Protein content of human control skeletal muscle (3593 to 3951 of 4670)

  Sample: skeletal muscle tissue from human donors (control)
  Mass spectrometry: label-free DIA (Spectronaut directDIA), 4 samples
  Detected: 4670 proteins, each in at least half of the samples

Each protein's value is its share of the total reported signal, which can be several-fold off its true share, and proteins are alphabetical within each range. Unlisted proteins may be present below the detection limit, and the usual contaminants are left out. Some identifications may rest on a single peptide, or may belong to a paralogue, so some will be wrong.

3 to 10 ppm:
ATP-binding cassette sub-family C member 8 (ABCC8); AKT-interacting protein (AKTIP); AP-2 complex subunit alpha-2 (AP2A2); Rho guanine nucleotide exchange factor 7 (ARHGEF7); Beta-arrestin-1 (ARRB1); Probable bifunctional dTTP/UTP pyrophosphatase/methyltransferase protein (ASMTL); Cysteine protease ATG4A (ATG4A); Autophagy protein 5 (ATG5); Ataxin-2 (ATXN2); Branched-chain alpha-ketoacid dehydrogenase kinase (BCKDK); Bridging integrator 3 (BIN3); BSD domain-containing protein 1 (BSDC1).
UPF0669 protein C6orf120 (C6orf120); Mitochondrial potassium channel (CCDC51); Cyclin-dependent kinase inhibitor 1B (CDKN1B); Cell migration-inducing and hyaluronan-binding protein (CEMIP); Charged multivesicular body protein 4a (CHMP4A); Protein CLEC16A (CLEC16A); Beta-Ala-His dipeptidase (CNDP1); Cysteine and glycine-rich protein 2 (CSRP2); Catenin alpha-3 (CTNNA3); Cytohesin-1 (CYTH1); ATP-dependent DNA/RNA helicase DHX36 (DHX36); Dynamin-binding protein (DNMBP).
Dedicator of cytokinesis protein 1 (DOCK1); Dedicator of cytokinesis protein 7 (DOCK7); 2-(3-amino-3-carboxypropyl)histidine synthase subunit 1 (DPH1); Diphthine methyl ester synthase (DPH5); Dymeclin (DYM); Dynein light chain Tctex-type 3 (DYNLT3); Elongator complex protein 2 (ELP2); Exocyst complex component 7 (EXOC7); FHF complex subunit HOOK interacting protein 2A (FHIP2A); Fragile X messenger ribonucleoprotein 1 (FMR1); Alpha-ketoglutarate-dependent dioxygenase FTO (FTO); N-acetylgalactosamine kinase (GALK2).
Guanine nucleotide-binding protein G(i) subunit alpha-3 (GNAI3); Golgi pH regulator A (GPR89A/GPR89B); Guanylate cyclase soluble subunit alpha-1 (GUCY1A1); Hexosaminidase D (HEXD); Interferon-related developmental regulator 2 (IFRD2); Inverted formin-2 (INF2); Integrin beta-4 (ITGB4); Kinase suppressor of Ras 1 (KSR1); LETM1 domain-containing protein 1 (LETMD1); LIM domain and actin-binding protein 1 (LIMA1); Lethal(2) giant larvae protein homolog 1 (LLGL1); Leucine-rich repeats and immunoglobulin-like domains protein 1 (LRIG1).
Leucine-rich repeat flightless-interacting protein 2 (LRRFIP2); Luc7-like protein 3 (LUC7L3); Microtubule-actin cross-linking factor 1, isoforms 1/2/3/4/5 (MACF1); Mesencephalic astrocyte-derived neurotrophic factor (MANF); Mitofusin-1 (MFN1); Large ribosomal subunit protein bL20m (MRPL20); Large ribosomal subunit protein mL49 (MRPL49); Mitochondrial fission regulator 1-like (MTFR1L); Myotubularin-related protein 9 (MTMR9); Poly(A) RNA polymerase, mitochondrial (MTPAP); Myotrophin (MTPN); E3 ubiquitin-protein ligase MYCBP2 (MYCBP2).
NADH dehydrogenase (ubiquinone) complex I, assembly factor 6 (NDUFAF6); Neurofilament light polypeptide (NEFL); Protein odr-4 homolog (ODR4); Prolyl 3-hydroxylase OGFOD1 (OGFOD1); Poly(A) polymerase alpha (PAPOLA); 3-phosphoinositide-dependent protein kinase 1 (PDPK1); Peroxisomal biogenesis factor 19 (PEX19); Phosphoinositide 3-kinase regulatory subunit 4 (PIK3R4); Serine/threonine-protein kinase N2 (PKN2); DNA-directed RNA polymerase II subunit RPB2 (POLR2B); Protein kinase C iota type (PRKCI); Paraspeckle component 1 (PSPC1).
Peroxisomal membrane protein 2 (PXMP2); Pyridine nucleotide-disulfide oxidoreductase domain-containing protein 2 (PYROXD2); Ras-related protein Rab-9B (RAB9B); Rab GTPase-activating protein 1 (RABGAP1); Antiviral innate immune response receptor RIG-I (RIGI); Rho family-interacting cell polarization regulator 1 (RIPOR1); E3 ubiquitin-protein ligase RNF213 (RNF213); mRNA cap guanine-N(7) methyltransferase (RNMT); Ribosomal L1 domain-containing protein 1 (RSL1D1); RWD domain-containing protein 1 (RWDD1); U4/U6.U5 tri-snRNP-associated protein 1 (SART1); SCY1-like protein 2 (SCYL2).
Sphingosine-1-phosphate lyase 1 (SGPL1); Sex hormone-binding globulin (SHBG); SHC-transforming protein 1 (SHC1); Nucleotide exchange factor SIL1 (SIL1); Mitochondrial adenyl nucleotide antiporter SLC25A23 (SLC25A23); Mitochondrial outer membrane protein SLC25A46 (SLC25A46); Solute carrier family 2, facilitated glucose transporter member 5 (SLC2A5); Amino acid transporter heavy chain SLC3A2 (SLC3A2); SWI/SNF-related matrix-associated actin-dependent regulator of chromatin subfamily A member 5 (SMARCA5); Sorting nexin-21 (SNX21); Protein SON (SON); SPARC (SPARC).
Sorcin (SRI); Serine/arginine-rich splicing factor 5 (SRSF5); Serine/arginine-rich splicing factor 9 (SRSF9); START domain-containing protein 10 (STARD10); Dimethyladenosine transferase 1, mitochondrial (TFB1M); THO complex subunit 6 (THOC6); Transmembrane emp24 domain-containing protein 1 (TMED1); Transmembrane protein 106B (TMEM106B); Transportin-3 (TNPO3); Thiamine pyrophosphokinase 1 (TPK1); Trafficking protein particle complex subunit 1 (TRAPPC1); Trafficking protein particle complex subunit 5 (TRAPPC5).
E3 ubiquitin-protein ligase TRIM21 (TRIM21); E3 ubiquitin-protein ligase TRIP12 (TRIP12); TSC22 domain family protein 2 (TSC22D2); Translin-associated protein X (TSNAX); Tetratricopeptide repeat protein 38 (TTC38); Nucleolar transcription factor 1 (UBTF); Uridine-cytidine kinase-like 1 (UCKL1); Protein unc-45 homolog A (UNC45A); Regulator of nonsense transcripts 3B (UPF3B); Vezatin (VEZT); Spermatogenesis-defective protein 39 homolog (VIPAS39); von Willebrand factor A domain-containing protein 5A (VWA5A).
WASH complex subunit 4 (WASHC4); Zinc finger protein 626 (ZNF626); Zinc finger ZZ-type and EF-hand domain-containing protein 1 (ZZEF1).

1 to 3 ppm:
Mitochondrial potassium channel ATP-binding subunit (ABCB8); ATP-binding cassette sub-family C member 4 (ABCC4); ATP-binding cassette sub-family D member 1 (ABCD1); Actin-binding LIM protein 3 (ABLIM3); Long-chain specific acyl-CoA dehydrogenase, mitochondrial (ACADL); Acyl-CoA-binding domain-containing protein 5 (ACBD5); Acyl-coenzyme A thioesterase 8 (ACOT8); Adipose-secreted signaling protein (ADISSP); ADP-dependent glucokinase (ADPGK); AFG1-like ATPase (AFG1L); Proline-rich AKT1 substrate 1 (AKT1S1); AP-4 complex subunit beta-1 (AP4B1); ADP-ribosylation factor-like protein 6-interacting protein 4 (ARL6IP4).
Armadillo repeat-containing X-linked protein 1 (ARMCX1); Armadillo repeat-containing X-linked protein 2 (ARMCX2); ATPase family AAA domain-containing protein 3B (ATAD3B); Caytaxin (ATCAY); Autophagy-related protein 2 homolog B (ATG2B); Ataxin-10 (ATXN10); Beta-1,3-glucosyltransferase (B3GLCT); Cholinesterase (BCHE); Baculoviral IAP repeat-containing protein 2 (BIRC2); Calcium homeostasis modulator protein 5 (CALHM5); Calcium/calmodulin-dependent protein kinase type 1D (CAMK1D); Caprin-1 (CAPRIN1); Monocyte differentiation antigen CD14 (CD14).
Cyclin-dependent kinase 2 (CDK2); CUGBP Elav-like family member 2 (CELF2); CASP8 and FADD-like apoptosis regulator (CFLAR); CCR4-NOT transcription complex subunit 1 (CNOT1); Cytochrome c oxidase subunit 7A2-like, mitochondrial (COX7A2L); Cleavage and polyadenylation specificity factor subunit 6 (CPSF6); Casein kinase I isoform gamma-3 (CSNK1G3); Chondroitin sulfate proteoglycan 4 (CSPG4); Cleavage stimulation factor subunit 3 (CSTF3); CTTNBP2 N-terminal-like protein (CTTNBP2NL); Plasma membrane ascorbate-dependent reductase CYBRD1 (CYBRD1); Diacylglycerol lipase-alpha (DAGLA); DDB1- and CUL4-associated factor 1 (DCAF1).
Dynactin subunit 3 (DCTN3); Diacylglycerol O-acyltransferase 1 (DGAT1); Diacylglycerol kinase zeta (DGKZ); Disks large homolog 4 (DLG4); Disks large-associated protein 4 (DLGAP4); Segment polarity protein dishevelled homolog DVL-1 (DVL1); Dual specificity tyrosine-phosphorylation-regulated kinase 1B (DYRK1B); Enhancer of mRNA-decapping protein 4 (EDC4); EF-hand domain-containing protein D2 (EFHD2); Probable RNA-binding protein EIF1AD (EIF1AD); Eukaryotic translation initiation factor 4E type 2 (EIF4E2); EARP and GARP complex-interacting protein 1 (EIPR1); Elongator complex protein 1 (ELP1).
Epsin-2 (EPN2); Endoplasmic reticulum aminopeptidase 2 (ERAP2); Erbin (ERBIN); Endoplasmic reticulum lectin 1 (ERLEC1); Steroid hormone receptor ERR1 (ESRRA); Fatty-acid amide hydrolase 1 (FAAH); Protein FAM118B (FAM118B); Fez family zinc finger protein 1 (FEZF1); FYVE, RhoGEF and PH domain-containing protein 4 (FGD4); FHF complex subunit HOOK-interacting protein 1A (FHIP1A); FK506-binding protein 15 (FKBP15); Peptidyl-prolyl cis-trans isomerase FKBP9 (FKBP9); Fibronectin type III domain-containing protein 1 (FNDC1).
FUN14 domain-containing protein 1 (FUNDC1); Galactose-1-phosphate uridylyltransferase (GALT); Glutamine amidotransferase-like class 1 domain-containing protein 1 (GATD1); Grancalcin (GCA); FAD-linked sulfhydryl oxidase ALR (GFER); ADP-ribosylation factor-binding protein GGA1 (GGA1); Vitamin K-dependent gamma-carboxylase (GGCX); Gamma-glutamyl hydrolase (GGH); Glutathione hydrolase 7 (GGT7); GRB10-interacting GYF protein 2 (GIGYF2); GDP-mannose 4,6 dehydratase (GMDS); Dihydroxyacetone phosphate acyltransferase (GNPAT); Glutamate-rich WD repeat-containing protein 1 (GRWD1).
Guanylate cyclase soluble subunit beta-1 (GUCY1B1); Very-long-chain (3R)-3-hydroxyacyl-CoA dehydratase 2 (HACD2); 2-hydroxyacyl-CoA lyase 1 (HACL1); Beta-hexosaminidase subunit beta (HEXB); Huntingtin-interacting protein 1 (HIP1); Hemicentin-2 (HMCN2); Heat shock 70 kDa protein 4L (HSPA4L); Intercellular adhesion molecule 2 (ICAM2); Immunoglobulin kappa variable 6D-21 (IGKV6D-21); Alpha-internexin (INA); Importin-13 (IPO13); Inositol 1,4,5-trisphosphate-gated calcium channel ITPR1 (ITPR1); Intersectin-1 (ITSN1).
Junctional adhesion molecule C (JAM3); Kalirin (KALRN); Kelch repeat and BTB domain-containing protein 2 (KBTBD2); Vascular endothelial growth factor receptor 2 (KDR); Kell blood group glycoprotein (KEL); KH domain-containing, RNA-binding, signal transduction-associated protein 3 (KHDRBS3); Kinesin-like protein KIF20A (KIF20A); Lipopolysaccharide-binding protein (LBP); Acyl-CoA:lysophosphatidylglycerol acyltransferase 1 (LPGAT1); Latent-transforming growth factor beta-binding protein 4 (LTBP4); E3 ubiquitin-protein ligase listerin (LTN1); Cation-dependent mannose-6-phosphate receptor (M6PR); Mitogen-activated protein kinase 13 (MAPK13).
Serine/threonine-protein kinase MARK2 (MARK2); Methionine--tRNA ligase, mitochondrial (MARS2); Myelin basic protein (MBP); Induced myeloid leukemia cell differentiation protein Mcl-1 (MCL1); Migration and invasion enhancer 1 (MIEN1); Proliferation marker protein Ki-67 (MKI67); MAP kinase-interacting serine/threonine-protein kinase 1 (MKNK1); 72 kDa type IV collagenase (MMP2); Matrix metalloproteinase-9 (MMP9); MMS19 nucleotide excision repair protein homolog (MMS19); Myeloid cell nuclear differentiation antigen (MNDA); Large ribosomal subunit protein uL18m (MRPL18); Large ribosomal subunit protein bL33m (MRPL33).
Large ribosomal subunit protein mL43 (MRPL43); Small ribosomal subunit protein bS21m (MRPS21); RNA-binding protein Musashi homolog 1 (MSI1); Methylsterol monooxygenase 1 (MSMO1); Methionine-R-sulfoxide reductase B3 (MSRB3); Mitochondrial amidoxime-reducing component 1 (MTARC1); Methylenetetrahydrofolate reductase (NADPH) (MTHFR); Methionine synthase (MTR); Myb-binding protein 1A (MYBBP1A); NCK-interacting protein with SH3 domain (NCKIPSD); Nectin-2 (NECTIN2); Serine/threonine-protein kinase Nek1 (NEK1); Nuclear factor NF-kappa-B p105 subunit (NFKB1).
Non-homologous end-joining factor 1 (NHEJ1); Nucleolar and coiled-body phosphoprotein 1 (NOLC1); Nitric oxide synthase-interacting protein (NOSIP); Protein N-terminal asparagine amidohydrolase (NTAN1); Nucleoporin NUP188 (NUP188); Nuclear pore glycoprotein p62 (NUP62); Nuclear RNA export factor 1 (NXF1); ORM1-like protein 3 (ORMDL3); Prolyl 4-hydroxylase subunit alpha-2 (P4HA2); Pantothenate kinase 2, mitochondrial (PANK2); Protein mono-ADP-ribosyltransferase PARP4 (PARP4); Prefoldin subunit 2 (PFDN2); Phosphatase and actin regulator 2 (PHACTR2).
Pleckstrin homology-like domain family B member 1 (PHLDB1); Phosphatidylinositol 4-kinase type 2-alpha (PI4K2A); Phosphatidylinositol 4,5-bisphosphate 3-kinase catalytic subunit alpha isoform (PIK3CA); Phosphatidylinositol 3-kinase regulatory subunit alpha (PIK3R1); Serine/threonine-protein kinase N1 (PKN1); 1-phosphatidylinositol 4,5-bisphosphate phosphodiesterase beta-3 (PLCB3); Pleckstrin homology domain-containing family F member 2 (PLEKHF2); Protein O-glucosyltransferase 3 (POGLUT3); DNA-directed RNA polymerase II subunit RPB3 (POLR2C); Periplakin (PPL); Serine/threonine-protein phosphatase 2B catalytic subunit gamma isoform (PPP3CC); Lysosomal Pro-X carboxypeptidase (PRCP); U4/U6 small nuclear ribonucleoprotein Prp4 (PRPF4).
PC4 and SFRS1-interacting protein (PSIP1); Receptor-type tyrosine-protein phosphatase gamma (PTPRG); Receptor-type tyrosine-protein phosphatase mu (PTPRM); Poliovirus receptor (PVR); Sulfhydryl oxidase 1 (QSOX1); Ras-related protein Rab-35 (RAB35); Geranylgeranyl transferase type-2 subunit beta (RABGGTB); RNA-binding protein 25 (RBM25); RNA-binding protein 4B (RBM4B); Rhomboid-related protein 4 (RHBDD1); Rho-related GTP-binding protein RhoQ (RHOQ); E3 ubiquitin-protein ligase RNF181 (RNF181); Ribosome production factor 2 homolog (RPF2).
Ras-related GTP-binding protein D (RRAGD); Ribonucleoside-diphosphate reductase large subunit (RRM1); RRP12-like protein (RRP12); RNA transcription, translation and transport factor protein (RTRAF); Retinoic acid receptor RXR-alpha (RXRA); Protein S100-A11 (S100A11); Protein scribble homolog (SCRIB); Protein transport protein Sec61 subunit alpha isoform 1 (SEC61A1); Selenoprotein F (SELENOF); Ethanolaminephosphotransferase 1 (SELENOI); Thioredoxin reductase-like selenoprotein T (SELENOT); Mitochondrial nicotinamide adenine dinucleotide transporter SLC25A51 (SLC25A51); Proton-coupled zinc antiporter SLC30A9, mitochondrial (SLC30A9).
Solute carrier family 35 member B1 (SLC35B1); Solute carrier family 38 member 10 (SLC38A10); Schlafen family member 13 (SLFN13); Mothers against decapentaplegic homolog 3 (SMAD3); Nonsense-mediated mRNA decay factor SMG8 (SMG8); Small integral membrane protein 11 (SMIM11); Gamma-synuclein (SNCG); Sorting nexin-18 (SNX18); Son of sevenless homolog 2 (SOS2); Spastin (SPAST); Cytospin-A (SPECC1L); Proto-oncogene tyrosine-protein kinase Src (SRC); Serine/arginine repetitive matrix protein 1 (SRRM1).
Cohesin subunit SA-2 (STAG2); Syntaxin-5 (STX5); Syntaxin-binding protein 1 (STXBP1); SUN domain-containing ossification factor (SUCO); Sushi domain-containing protein 2 (SUSD2); TBC1 domain family member 13 (TBC1D13); Testis-expressed protein 2 (TEX2); Acyl-coenzyme A thioesterase THEM4 (THEM4); Thymocyte nuclear protein 1 (THYN1); Mitochondrial import inner membrane translocase subunit Tim22 (TIMM22); Tight junction-associated protein 1 (TJAP1); Tenascin (TNC); Tumor necrosis factor alpha-induced protein 2 (TNFAIP2).
TRAF2 and NCK-interacting protein kinase (TNIK); Tumor protein p63-regulated gene 1-like protein (TPRG1L); TraB domain-containing protein (TRABD); Trafficking protein particle complex subunit 8 (TRAPPC8); E3 ubiquitin-protein ligase TRIM32 (TRIM32); Multifunctional methyltransferase subunit TRM112-like protein (TRMT112); tRNA (guanine(27)-N(2))-dimethyltransferase (TRMT1L); CCA tRNA nucleotidyltransferase 1, mitochondrial (TRNT1); Tetratricopeptide repeat protein 5 (TTC5); Gamma-tubulin complex component 3 (TUBGCP3); Gamma-tubulin complex component 4 (TUBGCP4); Thymidine phosphorylase (TYMP); Ubiquitin-like modifier-activating enzyme 7 (UBA7).
2-hydroxyacylsphingosine 1-beta-galactosyltransferase (UGT8); Protein unc-119 homolog B (UNC119B); Ubiquitin carboxyl-terminal hydrolase 11 (USP11); Ubiquitin carboxyl-terminal hydrolase 2 (USP2); Ubiquitin carboxyl-terminal hydrolase 39 (USP39); Actin-binding protein WASF2 (WASF2); WW domain-binding protein 11 (WBP11); WW domain-binding protein 2 (WBP2); Exportin-T (XPOT); DNA repair protein XRCC1 (XRCC1); 5'-3' exoribonuclease 2 (XRN2); Zinc finger RNA-binding protein (ZFR); Zinc finger protein 318 (ZNF318).
Zinc finger protein 330 (ZNF330); Zinc finger protein 532 (ZNF532).